Title: Oryctolagus cuniculus GNPDA1 – Glucosamine-6-phosphate isomerase

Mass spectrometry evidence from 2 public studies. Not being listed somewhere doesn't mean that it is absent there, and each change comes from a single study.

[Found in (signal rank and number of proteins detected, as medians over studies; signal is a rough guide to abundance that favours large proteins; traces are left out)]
- liver: #600 of 1100 (1 study)
- liver (Oryctolagus cuniculus with Rabbit haemorrhagic disease virus): #630 of 1200 (1 study)
- heart left ventricle: #2800 of 4300 (1 study)